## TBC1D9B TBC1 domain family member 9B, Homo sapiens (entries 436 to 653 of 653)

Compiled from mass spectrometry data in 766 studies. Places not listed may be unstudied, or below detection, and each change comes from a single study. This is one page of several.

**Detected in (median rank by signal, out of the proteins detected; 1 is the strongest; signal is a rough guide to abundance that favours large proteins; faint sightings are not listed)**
• HPNE cells	no. 3300 of 4900 (1 study)
• CaOV3 cells	no. 3300 of 5000 (1 study)
• craniopharyngioma	no. 3400 of 5300 (1 study)
• PLB-985 cells	no. 3600 of 5900 (1 study)
• HUVEC-CS cells	no. 3600 of 5900 (1 study)
• SH-SY5Y cells	no. 4100 of 7500 (11 studies, middle half 3400 to 4300)
• Huh7 cells (Homo sapiens with MERS coronavirus)	no. 3900 of 6900 (1 study)
• TT cells	no. 4300 of 8100 (1 study)
• NIH:OVCAR-3 cells	no. 3300 of 4900 (1 study)
• SIG-M5 cells	no. 3600 of 5800 (1 study)
• AC16 cells	no. 3800 of 6500 (2 studies, 3700 to 3900)
• AML blasts	no. 3600 of 5800 (2 studies, 2700 to 4500)
• T cells	no. 3400 of 5100 (3 studies, 2000 to 3700)
• KG-1a cells	no. 3700 of 6000 (1 study)
• SNU-423 cells	no. 3900 of 6600 (1 study)
• Huh7 cells	no. 4100 of 7500 (8 studies, middle half 3900 to 4300)
• neural progenitor cells	no. 4100 of 7500 (2 studies, 4000 to 4300)
• QBI-293 cells	no. 4000 of 7000 (1 study)
• RS4;11 cells	no. 3700 of 5800 (1 study)
• MelJuSo cells	no. 3900 of 6700 (1 study)
• DKFZ-BT40 cells	no. 3700 of 5600 (1 study)
• Hep3B2.1-7 cells	no. 3900 of 6600 (1 study)
• HEK293T cells (Homo sapiens with Severe acute respiratory syndrome coronavirus 2)	no. 3500 of 5200 (1 study)
• astrocytes	no. 3700 of 5600 (1 study)
• pluripotent stem cells	no. 3700 of 5600 (1 study)
• K029A cells	no. 4000 of 6600 (1 study)
• gastric cancer cell lines	no. 4300 of 7500 (1 study)
• jejunal mucosa	no. 4000 of 6400 (1 study)
• PEO1 cells	no. 4000 of 6300 (1 study)
• myocardium	no. 3900 of 6000 (1 study)
• trophectoderm-like cells	no. 4700 of 8600 (1 study)
• choroid plexus organoids	no. 4000 of 6300 (1 study)
• IMR-90 cells	no. 4400 of 7500 (1 study)
• memory T cells	no. 3800 of 5500 (1 study)
• DKFZ-BT66 cells	no. 3900 of 5700 (1 study)
• KG-1 cells	no. 4000 of 6000 (1 study)
• 2-cell embryo	no. 4000 of 6100 (1 study)
• A431 cells	no. 4600 of 8000 (2 studies, 3700 to 5500)
• PANC-1 cells	no. 4400 of 7200 (4 studies, 2700 to 4800)
• OV81.2 cells	no. 4500 of 7200 (1 study)
• Ramos cells	no. 4400 of 6800 (1 study)
• telencephalic organoids	no. 4100 of 5900 (1 study)
• SK-MEL-2 cells	no. 4400 of 6600 (1 study)
• EBC-1 cells	no. 4500 of 7100 (1 study)
• Huh7 cells (Homo sapiens with SARS coronavirus)	no. 4400 of 6500 (1 study)
• SU.86.86 cells	no. 4800 of 7900 (1 study)
• NCI-H2030 cells	no. 4300 of 6200 (1 study)
• H460 cells	no. 4500 of 6500 (1 study)
• fibroblasts (Homo sapiens with Human betaherpesvirus 5)	no. 4600 of 6900 (1 study)
• N/TERT-1 keratinocytes	no. 4700 of 6900 (1 study)
• BE(2)-C cells	no. 4900 of 7400 (1 study)

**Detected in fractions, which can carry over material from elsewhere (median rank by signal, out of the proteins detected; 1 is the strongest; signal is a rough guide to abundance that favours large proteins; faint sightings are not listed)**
• angular gyrus, sarkosyl-insoluble fraction	no. 1000 of 7500 (1 study)
• spinal cord, synaptoneurosomes	no. 930 of 5500 (1 study)
• cerebral cortex, synaptoneurosomes	no. 980 of 5400 (1 study)
• brain, sarkosyl-insoluble fraction	no. 730 of 2500 (1 study)
• foreskin fibroblasts, cytoplasm	no. 1100 of 5900 (1 study)
• Huh7 cells, cytoplasm	no. 1200 of 5700 (1 study)
• LNCaP cells, extracellular vesicles	no. 1000 of 3800 (1 study)
• cerebral cortex, microvessels	no. 1300 of 6100 (1 study)
• fibroblasts, cytosol	no. 1500 of 6100 (1 study)
• fibroblasts, cytosol (Homo sapiens with Murine respirovirus)	no. 1600 of 5900 (1 study)

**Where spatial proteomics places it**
• cytosol (UniProt gives membrane)	U2OS cells, NCI-H2009 cells, Flp-In 293 cells, SGBS adipocytes, SGBS preadipocytes, THP-1 cells, iNeurons, CFBE41o- cells, A549 cells

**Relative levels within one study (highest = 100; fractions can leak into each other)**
• foreskin fibroblasts 100, embryoid bodies 52, induced pluripotent stem cells 48
• foreskin fibroblasts 100, embryoid bodies 75, embryonic stem cells 56
• OCI-AML5 cells 100, ME-1 cells 96, MM1 cells 85, ML-2 cells 84, down to HEL92.1.7 cells 12
• SK-MEL-3 cells 100, A375 cells 75, SH-4 cells 73, G-361 cells 52, down to RPMI-7951 cells 35
• NALL-1 cells 100, TALL-104 cells 93, CCRF-HSB-2 cells 92, COG-LL-402h cells 78, down to CCRF-CEM cells 43
• COR-L24 cells 100, KYSE-270 cells 69, TT cells 49, SU.86.86 cells 31
• MCF7 cells 100, Jurkat cells 68, SK-MEL-2 cells 57, NCI-H2030 cells 56, down to K562 cells 26
• MIA PaCa-2 cells 100, AsPC-1 cells 83, SW1990 cells 70, PANC-1 cells 68, down to HPAC cells 56
• MCF7 cells 100, GAMG cells 100, A549 cells 77, LNCaP cells 54, down to HepG2 cells 11
• SK-OV-3 cells 100, KURAMOCHI cells 84, OVSAHO cells 72, A2780 cells 49, down to ES-2 cells 34
• fractions of neural stem cells: cytosol 100, whole 81, nucleus 36
• MCF-12F cells mitochondria 100, MDA-MB-231 cells mitochondria 73, T47D cells mitochondria 9

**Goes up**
• SARS-CoV-2 infection (24 h) vs mock, in human Calu-3 cells: 1.4x (n=3)
• day 120 vs day 0 of differentiation, in human cerebral organoids derived from stem cells: 1.3x (n=4)
• cortical organoids (IDMA medium) vs undifferentiated iPSCs, in 10-week cortical organoids differentiated from human induced pluripotent stem cells vs human induced pluripotent stem cells (UCLiOO017-A-1 line): 2.7x (n=3)
• cortical organoids (BrainPhys medium) vs undifferentiated iPSCs, in 10-week cortical organoids differentiated from human induced pluripotent stem cells vs human induced pluripotent stem cells (UCLiOO017-A-1 line): 2.4x (n=3)
• embryoid body differentiation vs undifferentiated stem cells, in embryoid bodies differentiated from human H9 embryonic stem cells vs human H9 embryonic stem cells: 1.3x (n=3)
• embryoid body differentiation vs undifferentiated stem cells, in embryoid bodies differentiated from human HS980 embryonic stem cells vs human HS980 embryonic stem cells: 1.3x (n=3)
• gefitinib-resistant HCC827/GR vs parental HCC827, in human HCC827 lung adenocarcinoma cells: 2.7x (n=3)
• MRPS31 knockout vs wild type, in human HEK293 cells: 1.6x (n=4)
• ionizing radiation-induced senescence vs proliferating cells, in human hTERT RPE-1 retinal pigment epithelial cells: 1.8x (n=4)
• induced hepatocytes vs iPSCs, both control, in induced hepatocytes differentiated from human iPSCs in culture vs human induced pluripotent stem cells: 2.2x (n=5)
• Ngn2-induced neurons (18 days) vs hiPSCs, in human hiPSC-derived Ngn2-induced neurons vs human hiPSCs: 4.4x (n=2)
• day 8 vs day 0 of neuronal differentiation, in H9 human embryonic stem cells differentiating into induced neurons by NGN2 induction: 1.3x (n=2)
• day 10 vs day 0 of neuronal differentiation, in H9 human embryonic stem cells differentiating into induced neurons by NGN2 induction: 1.5x (n=2)
• day 12 vs day 0 of neuronal differentiation, in H9 human embryonic stem cells differentiating into induced neurons by NGN2 induction: 1.5x (n=2)
• day 7 of neuronal induction vs undifferentiated iPSCs, in human iPSC-derived cells carrying doxycycline-inducible NGN2, cultured feeder-free: 1.5x (n=3)
• day 14 of neuronal induction vs undifferentiated iPSCs, in human iPSC-derived cells carrying doxycycline-inducible NGN2, cultured feeder-free: 1.9x (n=3)
• day 17 of differentiation vs day 0, in human induced pluripotent stem cells differentiated into keratinocytes in culture: 2x (n=5)
• day 10 of neuronal differentiation vs undifferentiated iPSCs, in human KOLF2.1J iPSCs differentiated into neurons in culture: 1.8x (n=5)
• day 14 of neuronal differentiation vs undifferentiated iPSCs, in human KOLF2.1J iPSCs differentiated into neurons in culture: 2.4x (n=5)
• day 21 of neuronal differentiation vs undifferentiated iPSCs, in human KOLF2.1J iPSCs differentiated into neurons in culture: 2.6x (n=5)
• day 28 of neuronal differentiation vs undifferentiated iPSCs, in human KOLF2.1J iPSCs differentiated into neurons in culture: 2.7x (n=5)
• hypoxia (1% O2, 48 h) then 5-day normoxic recovery vs normoxia at day 25, in iPSC-derived kidney organoids at day 25 of differentiation: 1.6x (n=4)
• MALAT1 knockdown vs negative control, in human LM3 hepatocellular carcinoma cells: 1.7x (n=3)
• day 15 of differentiation vs day 0, wild type, in human LUHMES cells differentiated towards neurons in culture: 2.2x (n=3)
• M1 macrophages vs monocytes, in monocyte-derived myeloid cells from healthy human blood donors vs monocytes from healthy human blood donors: 1.9x (n=3)
• M2 macrophages vs monocytes, in monocyte-derived myeloid cells from healthy human blood donors vs monocytes from healthy human blood donors: 2.4x (n=3)
• STARD7 shRNA knockdown vs control shRNA, in human MCF7 breast cancer cells: 1.8x (n=3)
• NEDD4 siRNA knockdown vs control siRNA, in human MDA-MB-231 breast cancer cells: 1.4x (n=3)
• palbociclib (7 days) vs DMSO, in serum-containing medium, in human MDA-MB-231 breast cancer cells: 1.9x (n=2)
• palbociclib (7 days) vs DMSO, serum-free medium for the last 24 h, in human MDA-MB-231 breast cancer cells: 1.8x (n=3)
• doxycycline-induced EWSR1-FLI1 knockdown vs untreated, in human MHH-ES-1 Ewing sarcoma cells with doxycycline-inducible EWSR1-FLI1 shRNA: 3.1x (n=3)
• M2c (M-CSF, then IL-10) vs M1 (GM-CSF, then LPS and IFN-γ), in primary human monocyte-derived macrophages differentiated in vitro from blood CD14+ monocytes: 3.8x (n=4)
• IGF1 supplementation vs none, day 3 of differentiation, in primary human myotubes differentiated in culture from skeletal muscle myoblasts in serum-free medium: 5x (n=4)
• IGF1 supplementation vs none, day 5 of differentiation, in primary human myotubes differentiated in culture from skeletal muscle myoblasts in serum-free medium: 2.8x (n=4)
• IGF1 supplementation vs none, day 7 of differentiation, in primary human myotubes differentiated in culture from skeletal muscle myoblasts in serum-free medium: 1.9x (n=4)
• IGF1 supplementation vs none, day 8 of differentiation, in primary human myotubes differentiated in culture from skeletal muscle myoblasts in serum-free medium: 1.8x (n=4); this study has 4 more such comparisons
• day 3 vs day 0 of neuronal induction, 2D culture, in human ReNcell neural stem cells differentiated into neurons: 1.4x (n=2)
• day 8 vs day 0 of neuronal induction, 2D culture, in human ReNcell neural stem cells differentiated into neurons: 1.7x (n=2)
• day 18 vs day 0 of neuronal induction, 2D culture, in human ReNcell neural stem cells differentiated into neurons: 1.6x (n=2)
• day 3 vs day 0 of neuronal induction, 3D culture, in human ReNcell neural stem cells differentiated into neurons: 1.3x (n=2); this study has 2 more such comparisons
• heterozygous USP7 knockout vs wild type, undifferentiated, in human SH-SY5Y neuroblastoma cells: 1.5x (n=3)
• differentiated vs undifferentiated, wild type, in human SH-SY5Y neuroblastoma cells: 2.1x (n=3)
• FT671 vs DMSO, undifferentiated, in human SH-SY5Y neuroblastoma cells: 1.8x (n=3)
• 3D culture vs 2D culture, in human SK-HEP-1 hepatocellular carcinoma cells: 1.5x (n=4)
• 4 days vs 0 min of differentiation, in human pluripotent stem cells differentiating into cerebral organoids: 1.4x (n=4)
• 8 days vs 0 min of differentiation, in human pluripotent stem cells differentiating into cerebral organoids: 1.5x (n=4)
• hypoxia vs normoxia, both at pH 6.4, in human SW1222 colorectal cancer cells: 1.8x (n=3)
• PMA-differentiated M0 macrophages vs undifferentiated THP-1 monocytes, in PMA-differentiated human THP-1 macrophages vs human THP-1 cells: 2.1x (n=3)
• etoposide-resistant WERI-ETOR vs parental WERI-RB1, in human WERI-RB1 retinoblastoma cells: quantified only in WERI-ETOR (n=5)

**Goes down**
• thalidomide-degrader-resistant vs parental, in human A1847 ovarian cancer cells: 2.4x (n=4)
• EBV infection (2 days) vs uninfected, in primary B cells isolated from human peripheral blood and cultured: 1.5x (n=3)
• EBV infection (4 days) vs uninfected, in primary B cells isolated from human peripheral blood and cultured: 1.6x (n=3)
• EBV infection (7 days) vs uninfected, in primary B cells isolated from human peripheral blood and cultured: 1.6x (n=3)
• EBV infection (14 days) vs uninfected, in primary B cells isolated from human peripheral blood and cultured: 1.5x (n=3)
• EBV infection (28 days) vs uninfected, in primary B cells isolated from human peripheral blood and cultured: 1.5x (n=3)
• c9+FTLD-TDP vs healthy control, in brain tissue from human donors: 2x (n=10)
• AAV5 triple transfection (72 h) vs mock transfection, in human FreeStyle 293-F (HEK293) suspension cells: 2.8x (n=3)
• HNF4A DNA-binding domain deletion vs wild type, at day 16, in immature hepatocytes (day 16 of differentiation) derived from human embryonic stem cells: 1.9x (n=4)
• HCMV infection (72 h) vs mock, in wild-type cells, in human HFF-1 foreskin fibroblasts: 1.6x (n=4)
• iPSC 201B7 vs parental dermal fibroblasts, in human induced pluripotent stem cells 201B7 vs human dermal fibroblasts HDF1388 in culture: 3.3x (n=3)
• day 3 vs day 0 of doxycycline-induced NGN3 differentiation, in human NGN3-inducible iPSC-derived neurons (NGN3m line) differentiated in culture: 1.8x (n=3)
• day 7 of differentiation vs day 0 iPSCs, in human Ff-I01 iPSCs differentiated into hepatocyte-like cells in 2D culture: 1.6x (n=3)
• large cell neuroendocrine carcinoma vs adenocarcinoma, in early-stage non-small cell lung cancer tumours: 1.4x (n=10)
• BMH-21 (18 h) vs untreated, in human MDA-MB-231 breast cancer cells: 1.5x (n=5)
• M1 polarization (LPS + IFN-gamma) vs M2 polarization (IL-4 + IL-13), in in vitro polarized macrophages derived from blood monocytes of healthy donors: 1.6x (n=3)
• 48 h after enzymatic dissociation vs undissociated monolayer, in human induced pluripotent stem cell-derived retinal pigment epithelium monolayers: 1.4x (n=3)

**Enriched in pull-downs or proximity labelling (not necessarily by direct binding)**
• p62 pull-down vs IgG control, untreated cells, in anti-p62 immunoprecipitates from human A549 cells vs IgG control immunoprecipitates from human A549 cells: quantified only in p62 IP untreated (n=4)
• PIH1D1 BioID vs EGFP BioID, with FBS, in streptavidin pull-downs of BioID-labelled proteins from human Flp-In T-REx 293 cells: quantified only in PIH1D1 FBS (n=3)
• wild-type Sec61b pull-down vs control pull-down, in Sec61b pull-downs from human HEK293 cells: quantified only in Sec61b WT (n=2)
• wild-type Sec61b pull-down with ER stress-inducing drug vs control pull-down, in Sec61b pull-downs from human HEK293 cells: quantified only in Sec61b WT + drug (n=2)
• GFP-METTL9 pull-down vs GFP alone, in GFP-Trap pull-downs from human HEK-293 T-REx Flp-In cells: quantified only in GFP-METTL9 (n=3)
• GFP-MGF360-21R pull-down vs GFP alone, in anti-GFP pull-downs from human HEK293 cells infected with ASFV: quantified only in MGF360-21R (n=3)
• TwinStrep-AMPK alpha1 pull-down vs vector control pull-down, in Strep affinity pull-downs from human HEK293T cells: 3.8x (n=3)
• PSMA4-BirA* pull-down vs BirA* alone, in streptavidin pull-downs from human HEK293T (Flp-In T-REx 293) cells with tetracycline-induced expression of the biotin ligase BirA*, grown with biotin: 3.3x (n=4)
• BioID-Myc-EYA4 pull-down vs BioID-Myc alone, in streptavidin pull-downs of biotinylated proteins from human HEK293T cells expressing BioID-Myc constructs: 4.4x (n=4)
• lysosomal APEX2 (LAMP1) vs cytosolic APEX2 (NES), in streptavidin pull-downs of APEX2-biotinylated proteins from human HEK293T cells: 3.2x (n=3)
• mEGFP-SEC22B pull-down vs mEGFP alone pull-down, in GFP-Trap pull-downs from lentivirally transduced human HUVECs: 48x (n=3)

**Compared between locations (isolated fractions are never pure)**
• late vs early endosomes, infected without amphotericin B, in Homo sapiens A549 cells: 1.7x higher (n=3)
• nucleus vs cytosol, resting cells, in Homo sapiens CD4+ T cells: 3.4x lower (n=3)
• membrane/organelle fraction vs cytosol, resting cells, in Homo sapiens CD4+ T cells: 2x lower (n=3)
• fibroblasts vs iPSCs, in Homo sapiens: 2.1x higher (n=3)
• foreskin fibroblasts vs H9 embryonic stem cells, in Homo sapiens: 1.8x higher (n=3)
• foreskin fibroblasts vs HS980 embryonic stem cells, in Homo sapiens: 1.5x higher (n=3)
• HepG2 cells vs PH5CH hepatocytes, in Homo sapiens: 1.8x lower (n=3)
• KURAMOCHI vs NIHOVCAR3 cells, in Homo sapiens: 2.1x higher (n=6)
• KURAMOCHI vs CAOV3 cells, in Homo sapiens: 1.9x higher (n=6)
• nucleus vs whole cell input, in human neural stem cells: 2.3x lower (n=4)
• nucleus vs cytosol, in human neural stem cells: 2.8x lower (n=4)
• RKO cells vs iPSCs, in Homo sapiens: 1.5x higher (n=3)

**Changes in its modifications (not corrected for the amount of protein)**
• S1238 phosphorylation (Q66K14): 10% serum (10 min) vs untreated, in human BT-474 cells: 2.7x lower (n=4)
• S1238 phosphorylation (Q66K14): 10% serum (10 min) vs untreated, in human ML-1 cells: 3.7x higher (n=4)
• S1241 phosphorylation (Q66K14): 30 min anti-IgM stimulation vs unstimulated, both with DMSO solvent, in human BL-2 Burkitt lymphoma cells: 1.8x higher (n=2)
• S1241 phosphorylation (Q66K14): 10% serum (10 min) vs untreated, in human DLD-1 cells: 1.5x higher (n=4)
• S1241 phosphorylation (Q66K14): 10% serum (10 min) vs untreated, in human HaCaT cells: 20x higher (n=4)
• S407 phosphorylation (Q66K14): 30 min anti-IgM stimulation vs unstimulated, both with DMSO solvent, in human BL-2 Burkitt lymphoma cells: 1.4x higher (n=2)
• S407 phosphorylation (Q66K14): USP7 inhibitor (2 h) vs untreated, in human retinal pigment epithelial cells: 1.9x higher (n=3)
• S407 phosphorylation (Q66K14): USP7 inhibitor (4 h) vs untreated, in human retinal pigment epithelial cells: 2.3x higher (n=2)
• S407 phosphorylation (Q66K14): okadaic acid vs untreated, in human retinal pigment epithelial cells: 1.7x higher (n=3)
• S411 phosphorylation (Q66K14): CT45 siRNA vs control siRNA, carboplatin, in human 59M ovarian cancer cells: 1.8x lower (n=4)
• S411 phosphorylation (Q66K14): 10% serum (10 min) vs untreated, in human DLD-1 cells: 9.1x higher (n=4)
• S411 phosphorylation (Q66K14): 10% serum (10 min) vs untreated, in human HaCaT cells: 3.5x higher (n=4)
• S411 phosphorylation (Q66K14): monkeypox virus infection (12 h) vs mock, in human foreskin fibroblast HFF-1 cells: 5.6x higher (n=5)
• S411 phosphorylation (Q66K14): monkeypox virus infection (24 h) vs mock, in human foreskin fibroblast HFF-1 cells: 3.4x higher (n=5)
• S411 phosphorylation (Q66K14): 500 nM HSND80 (24 h) vs DMSO, in human MDA-MB-231 breast cancer cells: 2.6x higher (n=4)
• S411 phosphorylation (Q66K14): 2 µM rosiglitazone vs solvent control, in differentiated human SGBS adipocytes at day 12: 4.7x higher (n=4)
• S411 phosphorylation (Q66K14): differentiated adipocytes (solvent) vs preadipocytes, in differentiated human SGBS adipocytes at day 12 vs human SGBS preadipocytes: 2.8x lower (n=4)
• S427 phosphorylation (Q66K14): monkeypox virus infection (24 h) vs mock, in human foreskin fibroblast HFF-1 cells: quantified only in MPXV 24 h (n=5)
• S432 phosphorylation (Q66K14): 10% serum (10 min) vs untreated, in human BT-474 cells: 1.5x lower (n=4)
• S432 phosphorylation (Q66K14): Salmonella infection (30 min) vs uninfected, in human HCT116 cells: 1.6x higher (n=3)
• S432 phosphorylation (Q66K14): Salmonella infection for 2 h vs 30 min, in human HCT116 cells: 1.6x lower (n=3)
• S432 phosphorylation (Q66K14): 10% serum (10 min) vs untreated, in human ML-1 cells: 3.1x lower (n=4)
• S432 phosphorylation (Q66K14): cisplatin for 24 h vs untreated, V5 control cells, in human OVCAR5 ovarian cancer cells: 6.6x higher (n=4)
• S432 phosphorylation (Q66K14): cisplatin for 24 h vs untreated, V5-CT45 cells, in human OVCAR5 ovarian cancer cells: 3.3x higher (n=4)
• S432 phosphorylation (Q66K14): 2 µM rosiglitazone vs solvent control, in differentiated human SGBS adipocytes at day 12: 6x higher (n=4)
• S432 phosphorylation (Q66K14): differentiated adipocytes (solvent) vs preadipocytes, in differentiated human SGBS adipocytes at day 12 vs human SGBS preadipocytes: 3.4x lower (n=4)
• S432 phosphorylation (Q66K14): MRTX1257 (72 h) vs DMSO, in human SW837 colorectal cancer cells: 1.7x higher (n=4)
• S435 phosphorylation (Q66K14): CT45 siRNA vs control siRNA, carboplatin, in human 59M ovarian cancer cells: 1.7x lower (n=4)
• S435 phosphorylation (Q66K14): Salmonella infection (30 min) vs uninfected, in human HCT116 cells: 1.6x higher (n=3)
• S435 phosphorylation (Q66K14): Salmonella infection for 2 h vs 30 min, in human HCT116 cells: 1.6x lower (n=3)
• S435 phosphorylation (Q66K14): 14H SGK inhibitor vs DMSO, both with IGF1, in human HEK293 cells: 1.4x lower (n=3)
• S435 phosphorylation (Q66K14): glucagon vs vehicle, in human hepatocellular carcinoma cells, phosphopeptide-enriched: 4.7x lower (n=4)
• S435 phosphorylation (Q66K14): monkeypox virus infection (12 h) vs mock, in human foreskin fibroblast HFF-1 cells: 5x higher (n=5)
• S435 phosphorylation (Q66K14): monkeypox virus infection (24 h) vs mock, in human foreskin fibroblast HFF-1 cells: 3.4x higher (n=5)
• S435 phosphorylation (Q66K14): 500 nM HSND80 (24 h) vs DMSO, in human MDA-MB-231 breast cancer cells: 2.7x lower (n=4)
• S435 phosphorylation (Q66K14): cisplatin for 24 h vs untreated, V5 control cells, in human OVCAR5 ovarian cancer cells: 2x higher (n=4)
• S435 phosphorylation (Q66K14): DYRK1B-SFB overexpression (doxycycline, 36 h) vs DYRK1B control line, in human RPE1 epithelial cells: 1.9x lower (n=2)
• S435 phosphorylation (Q66K14): differentiated adipocytes (solvent) vs preadipocytes, in differentiated human SGBS adipocytes at day 12 vs human SGBS preadipocytes: 5.1x higher (n=4)
• S435 phosphorylation (Q66K14): 8 days vs 0 min of differentiation, in human pluripotent stem cells differentiating into cerebral organoids: 1.4x higher (n=4)
• S435 phosphorylation (Q66K14): MRTX1257 (72 h) vs DMSO, in human SW837 colorectal cancer cells: 1.3x higher (n=4)
• S435 phosphorylation (Q66K14): hypoxia and glucose deprivation vs normoxia and glucose-replete, in human T24 bladder cancer cells: 1.9x lower (n=3)
• S442 phosphorylation (Q66K14): 10% serum (10 min) vs untreated, in human DLD-1 cells: 2.4x higher (n=4)
• S442 phosphorylation (Q66K14): 10% serum (10 min) vs untreated, in human HaCaT cells: 2x higher (n=4)
• S442 phosphorylation (Q66K14): 10% serum (10 min) vs untreated, in human MIA PaCa-2 cells: 2.7x higher (n=4)
• S442 phosphorylation (Q66K14): 10% serum (10 min) vs untreated, in human ML-1 cells: 2.6x higher (n=4)
• S463 phosphorylation (Q66K14): cisplatin for 24 h vs untreated, V5-CT45 cells, in human OVCAR5 ovarian cancer cells: 1.7x lower (n=4)
• S796 phosphorylation (Q66K14): 10% serum (10 min) vs untreated, in human cardiac myocytes (HCM) in culture: 3.8x higher (n=4)
• S796 phosphorylation (Q66K14): 10% serum (10 min) vs untreated, in human HaCaT cells: 15x higher (n=4)
• S995 phosphorylation (Q66K14): 10% serum (10 min) vs untreated, in human MIA PaCa-2 cells: 64x higher (n=4)
• S995 phosphorylation (Q66K14): 8 days vs 0 min of differentiation, in human pluripotent stem cells differentiating into cerebral organoids: 1.4x higher (n=4)
• S995 phosphorylation (Q66K14): MRTX1257 (72 h) vs DMSO, in human SW837 colorectal cancer cells: 1.8x lower (n=4)
• T1239 phosphorylation (Q66K14): SCF (8 min) vs untreated, in human skin-derived mast cells cultured from skin: 2.6x higher (n=3)
• T1239 phosphorylation (Q66K14): SCF (30 min) vs untreated, in human skin-derived mast cells cultured from skin: 3x higher (n=3)
• T1239 phosphorylation (Q66K14): SCF (8 min) vs untreated, in human skin-derived mast cells cultured from foreskin tissue: 2.6x higher (n=3)
• T1239 phosphorylation (Q66K14): SCF (30 min) vs untreated, in human skin-derived mast cells cultured from foreskin tissue: 3x higher (n=3)